**Plasma lipidome of Ldlr-/- mice fed trans- versus cis-unsaturated high-fat diets**

Ldlr-/- mice of both sexes, a standard atherosclerosis model lacking the LDL receptor, were fed for 16 weeks on 60% fat diets that differed in their fat source. One diet used partially hydrogenated vegetable shortening, rich in trans-monounsaturated fatty acids, and the other used lard and olive oil, rich in cis-monounsaturated oleic acid. Plasma glycerolipids, glycerophospholipids and cholesteryl esters were compared by LC-MS.

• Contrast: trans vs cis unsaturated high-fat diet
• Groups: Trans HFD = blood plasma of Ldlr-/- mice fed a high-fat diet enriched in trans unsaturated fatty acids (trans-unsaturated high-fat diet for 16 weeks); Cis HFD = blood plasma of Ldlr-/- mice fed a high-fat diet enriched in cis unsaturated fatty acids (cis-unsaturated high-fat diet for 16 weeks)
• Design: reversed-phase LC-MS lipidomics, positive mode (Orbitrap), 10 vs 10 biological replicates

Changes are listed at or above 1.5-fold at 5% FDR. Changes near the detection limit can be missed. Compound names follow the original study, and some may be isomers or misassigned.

Of 168 compounds tested, 40 were higher and 34 lower in “Trans HFD” than in “Cis HFD”.

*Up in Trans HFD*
compound	fold	replicates_agreeing	q
PC 32:3	5.5x	10/10	2e-12
PE 36:3	4.3x	10/10	4e-10
PC 34:5	4.3x	10/10	7e-14
DG 34:3	4.1x	10/10	2e-05
PE 34:2	3.9x	10/10	6e-10
PE 38:7	3.9x	10/10	1e-08
CE 24:3	3.9x	10/10	5e-07
TG 50:6	3.5x	10/10	3e-11
TG 50:5	3.3x	10/10	4e-12
TG 50:7	3.1x	10/10	3e-10
PC 34:4	3x	10/10	4e-12
TG 50:4	3x	10/10	4e-12
PC 34:3	3x	10/10	6e-13
PC 32:2	2.8x	10/10	2e-13
PC 36:7	2.8x	10/10	1e-10
LPE 22:5	2.5x	10/10	1e-06
TG 52:5	2.5x	10/10	2e-12
TG 52:6	2.4x	10/10	2e-09
TG 52:8	2.4x	10/10	1e-07
PE 36:5	2.3x	10/10	2e-06
TG 52:7	2.3x	10/10	1e-08
PC 32:1	2.2x	10/10	3e-12
PE 38:5	2.1x	10/10	2e-08
LPC 16:1	2.1x	10/10	4e-07
DG 38:3	2.1x	10/10	8e-05
CE 22:5	2x	10/10	9e-09
DG 36:3	1.9x	10/10	3e-06
TG 48:3	1.9x	10/10	4e-08
CE 20:1	1.8x	10/10	0.002
TG 58:2	1.8x	10/10	0.007
TG 50:3	1.7x	10/10	6e-07
PC 40:5	1.7x	10/10	3e-08
TG 52:4	1.7x	10/10	5e-10
DG 36:0	1.7x	10/10	4e-06
CE 20:2	1.6x	10/10	1e-05
PE 34:1	1.6x	10/10	3e-05
PC 38:5	1.6x	10/10	2e-07
PC 36:5	1.6x	10/10	3e-06
PC 38:8	1.5x	8/10	0.005
LPE 18:2	1.5x	10/10	0.0006

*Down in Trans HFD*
molecule	fold	replicates_agreeing	q
TG 48:0	9.9x	10/10	3e-12
TG 50:0	7.6x	10/10	2e-07
PC 42:10	5.2x	10/10	3e-11
LPC 22:6	5.1x	10/10	5e-15
TG 52:0	4.8x	10/10	6e-07
CE 20:5	4x	10/10	3e-12
LPE 22:6	3.8x	10/10	4e-10
PC 36:0	2.5x	10/10	2e-08
LPC 20:0	2.5x	10/10	3e-07
CE 16:0	2.5x	9/10	0.0005
TG 58:8	2.4x	10/10	4e-11
CE 22:6	2.3x	10/10	3e-10
PC 34:0	2.3x	10/10	3e-12
PC 38:6	2.1x	10/10	1e-11
CE 24:5	2.1x	10/10	4e-06
DG 38:6	2.1x	10/10	3e-05
PE 38:6	2.1x	10/10	4e-08
LPC 18:0	2x	10/10	2e-08
LPC 20:4	2x	10/10	3e-09
TG 56:8	1.9x	10/10	3e-09
LPC 20:3	1.9x	10/10	4e-07
LPE 18:0	1.9x	10/10	2e-06
TG 60:8	1.8x	10/10	9e-05
PC 38:3	1.8x	10/10	3e-07
CE 24:6	1.7x	10/10	4e-05
PC 40:8	1.7x	10/10	5e-06
TG 50:1	1.7x	10/10	3e-10
TG 56:7	1.7x	10/10	6e-10
TG 54:1	1.7x	10/10	0.0006
PC 40:6	1.6x	10/10	1e-06
LPC 16:0	1.6x	10/10	3e-06
PC 42:7	1.6x	10/10	1e-05
PC 38:4	1.6x	10/10	6e-09
TG 58:6	1.5x	10/10	8e-05

On the trans diet, glycerolipids and phospholipids with short, highly unsaturated sum compositions rise (PC 32:3, PC 34:5, TG 50:4 to 50:7), whereas fully saturated triglycerides (TG 48:0, 50:0, 52:0) and species carrying 22:6 or 20:5 chains (LPC 22:6, LPE 22:6, PC 42:10, CE 20:5, CE 22:6) fall. Sum-composition annotations cannot distinguish cis from trans double bonds.